Serum proteome of New Zealand rabbits one week after Schistosoma japonicum infection [1-142 of 285]

Rabbits were infected through the abdominal skin with cercariae, the free-swimming larvae of the blood fluke Schistosoma japonicum. A week later, when the young worms are still migrating and have not yet begun laying eggs, serum was collected, pooled, partly depleted of albumin and IgG, and analysed by label-free proteomics.

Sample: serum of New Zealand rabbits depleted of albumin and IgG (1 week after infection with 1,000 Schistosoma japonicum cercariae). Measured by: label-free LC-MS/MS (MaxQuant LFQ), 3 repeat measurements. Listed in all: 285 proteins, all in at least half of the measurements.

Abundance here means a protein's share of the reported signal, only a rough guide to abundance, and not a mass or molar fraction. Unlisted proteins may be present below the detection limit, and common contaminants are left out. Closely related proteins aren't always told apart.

| Gene or accession | Description | Abundance (%) |
| --- | --- | --- |
| ALB | Albumin | 29 |
| TF | Serotransferrin | 10 |
| A2M | Alpha-2-macroglobulin | 7.7 |
| GLNA1 | Globin A1 | 3.4 |
| APOA1 | Apolipoprotein A-I | 3.2 |
| GC | Vitamin D-binding protein | 3 |
| HBA1 | Hemoglobin subunit alpha-1/2 | 2.8 |
| TRIM3 | Hemopexin | 2.7 |
| SERPINA1 | SERPIN domain-containing protein | 2.4 |
| A0A5F9C1C5 | A2ML1 protein | 2.1 |
| AHSG | Alpha-2-HS-glycoprotein | 2 |
| A1BG | Alpha-1B-glycoprotein | 1.7 |
| HRG | Histidine-rich glycoprotein | 1.6 |
| G1SS91 | C4a anaphylatoxin | 1.5 |
| CP | Ceruloplasmin | 1.5 |
| G1STJ4 | Complement C3 alpha chain | 1.5 |
| IGHM | Immunoglobulin heavy constant mu | 1 |
| HP | Haptoglobin | 1 |
| PON1 | Serum paraoxonase/arylesterase 1 | 0.98 |
| PLG | Plasminogen | 0.9 |
| HBB1 | Hemoglobin subunit beta-1/2 | 0.83 |
| SERPINC1 | Antithrombin-III | 0.83 |
| KNG1 | Kininogen 1 | 0.82 |
| P03988 | Ig mu chain C region secreted form | 0.81 |
| GSN | Actin-depolymerizing factor | 0.69 |
| G1TR31 | Alpha-2-macroglobulin | 0.68 |
| VTN | Vitronectin | 0.59 |
| ITIH1 | Inter-alpha-trypsin inhibitor heavy chain 1 | 0.58 |
| APOA4 | Apolipoprotein A-IV (Predicted) | 0.57 |
| FETUB | Fetuin B | 0.56 |
| APOB | Apolipoprotein B | 0.56 |
| A0A5F9CJA1 | Complement component 4 binding protein alpha | 0.56 |
| ITIH2 | Inter-alpha-trypsin inhibitor heavy chain 2 | 0.56 |
| G1U6R8 | Alpha-2-macroglobulin | 0.49 |
| LOC100344979 | Uncharacterized protein | 0.42 |
| FN1 | Fibronectin | 0.4 |
| CFB | C3/C5 convertase | 0.33 |
| Q07298 | Alpha-1-antiproteinase S-1 | 0.33 |
| KIF12 | Alpha-1-microglobulin | 0.32 |
| ITIH3 | Inter-alpha-trypsin inhibitor heavy chain H3 | 0.32 |
| G1U2V8 | Apolipoprotein C-III | 0.29 |
| LUM | Lumican | 0.26 |
| ACTB | Actin beta | 0.26 |
| ITI-HC4 | Inter-alpha-trypsin inhibitor heavy chain4 | 0.25 |
| SERPINF2 | Alpha-2-plasmin inhibitor | 0.23 |
| C9 | Complement component C9 | 0.2 |
| A0A5F9CSQ9 | Complement factor H | 0.2 |
| AFM | Afamin | 0.19 |
| C5 | Complement C5 | 0.19 |
| A0A1Y1B9K3 | IgM light chain | 0.18 |
| G1SF18 | Carboxylic ester hydrolase | 0.17 |
| LGALS3BP | Galectin-3-binding protein | 0.17 |
| AGT | Angiotensin 1-10 | 0.16 |
| Q28666 | Alpha-1-antitrypsin | 0.16 |
| SERPIND1 | Heparin cofactor 2 | 0.16 |
| SERPINA3 | Serpin family A member 3 | 0.15 |
| SERPING1 | Plasma protease C1 inhibitor | 0.15 |
| TTR | Transthyretin | 0.15 |
| CEP112 | Apolipoprotein H | 0.15 |
| SHBG | Sex hormone-binding globulin | 0.15 |
| C2 | C3/C5 convertase | 0.14 |
| AZGP1 | Alpha-2-glycoprotein 1, zinc-binding | 0.14 |
| A0A5F9CAP0 | Complement factor I | 0.13 |
| O77688 | Prothrombin | 0.13 |
| G1SYK4 | Complement C3 | 0.13 |
| G1TKE4 | Transferrin | 0.12 |
| APOD | Apolipoprotein D | 0.12 |
| thrombin | Thrombin | 0.12 |
| JCHAIN | Immunoglobulin J chain | 0.11 |
| LOC100352491 | C1q domain-containing protein | 0.1 |
| KLKB1 | Kallikrein B1 | 0.096 |
| F5 | Coagulation factor V | 0.094 |
| GPLD1 | Glycosyl-phosphatidylinositol-specific phospholipase D | 0.094 |
| A0A5F9DI97 | Alpha-2-macroglobulin | 0.093 |
| SERPINA6 | Corticosteroid-binding globulin | 0.09 |
| P01879 | Ig alpha chain C region | 0.085 |
| A0A5F9CT93 | Alpha-2-macroglobulin | 0.085 |
| CARD6 | Caspase recruitment domain family member 6 | 0.083 |
| ORM1 | Alpha-1-acid glycoprotein | 0.077 |
| ACTA1 | Actin, alpha skeletal muscle | 0.074 |
| G1SQG6 | SERPIN domain-containing protein | 0.073 |
| AOC3 | Amine oxidase | 0.071 |
| THBS4 | Thrombospondin 4 | 0.071 |
| SELENBP1 | Selenium binding protein 1 | 0.069 |
| C6 | Complement component C6 | 0.069 |
| G1T804 | Ig-like domain-containing protein | 0.068 |
| CPN2 | Carboxypeptidase N subunit 2 | 0.062 |
| CA2 | Carbonic anhydrase 2 | 0.061 |
| CLU | Clusterin | 0.06 |
| APOM | Apolipoprotein M | 0.059 |
| PIGR | Polymeric immunoglobulin receptor | 0.058 |
| C1R | Complement C1r | 0.056 |
| C1S | Complement C1s | 0.055 |
| VCL | Metavinculin | 0.055 |
| THBS1 | Thrombospondin 1 | 0.052 |
| G1TBS8 | Complement factor H | 0.051 |
| LOC100353258 | C1q domain-containing protein | 0.05 |
| LOC103350776 | Albumin domain-containing protein | 0.048 |
| F10 | Coagulation factor X | 0.044 |
| SOD3 | Extracellular superoxide dismutase [Cu-Zn] | 0.044 |
| FLNA | Filamin A, alpha isoform 2 (Predicted) | 0.044 |
| D5G340 | Apolipoprotein E4 | 0.043 |
| A0A5F9CB17 | Glutathione peroxidase | 0.043 |
| SERPINB10 | Serpin family B member 10 | 0.039 |
| MBL2 | Mannan-binding protein | 0.039 |
| CR2 | Complement C3d receptor 2 | 0.037 |
| APOC1 | Apolipoprotein C-I | 0.036 |
| SERPINA9 | Serpin family A member 9 | 0.036 |
| TFRC | Transferrin receptor protein 1 | 0.036 |
| MST1 | Macrophage stimulating 1 | 0.035 |
| G1SYJ4 | 2-phospho-D-glycerate hydro-lyase | 0.034 |
| UGP2 | UTP--glucose-1-phosphate uridylyltransferase | 0.034 |
| RBP4 | Retinol-binding protein 4 | 0.034 |
| G1U6P5 | Ig-like domain-containing protein | 0.031 |
| Q6GVI2 | Prepro-alpha-1 collagen type I | 0.031 |
| HABP2 | Hyaluronan binding protein 2 | 0.031 |
| TLN1 | Talin 1 | 0.031 |
| PON3 | Serum paraoxonase/lactonase 3 | 0.03 |
| FBLN1 | Fibulin 1 | 0.029 |
| MASP1 | Mannan binding lectin serine peptidase 1 | 0.027 |
| P01870 | Ig gamma chain C region | 0.025 |
| PROC | Vitamin K-dependent protein C | 0.025 |
| LCP1 | Lymphocyte cytosolic protein 1 | 0.024 |
| PROS1 | Vitamin K-dependent protein S | 0.023 |
| MMRN2 | Multimerin 2 | 0.023 |
| G1TY57 | Ig-like domain-containing protein | 0.023 |
| ADIB | Adiponectin B | 0.022 |
| APOE | Apolipoprotein E | 0.022 |
| G1SK63 | Immunoglobulin heavy constant epsilon | 0.022 |
| A0A0C6FQU5 | IgG heavy chain VDJ region | 0.022 |
| CPB2 | Carboxypeptidase B2 | 0.02 |
| NELL2 | Neural EGFL like 2 | 0.02 |
| ADIPOQ | Adiponectin | 0.02 |
| ACTN1 | Actinin alpha 1 | 0.02 |
| PLTP | Phospholipid transfer protein | 0.019 |
| PGLYRP2 | Peptidoglycan recognition protein 2 | 0.019 |
| B2M | Beta-2-microglobulin | 0.019 |
| G1TNQ1 | Ig-like domain-containing protein | 0.018 |
| PLA2G7 | Platelet-activating factor acetylhydrolase | 0.017 |
| TNC | Tenascin C | 0.017 |
| ICAM1 | Intercellular adhesion molecule 1 | 0.017 |
| SAA4 | Serum amyloid A protein | 0.017 |

The most abundant proteins are classic liver-derived plasma proteins such as albumin, transferrin, alpha-2-macroglobulin and vitamin D-binding protein, with complement components and protease inhibitors close behind. Hemoglobin chains rank high, so some hemolysis is likely. The three replicates are repeat runs of one pool of serum from four rabbits, so they do not capture differences between animals.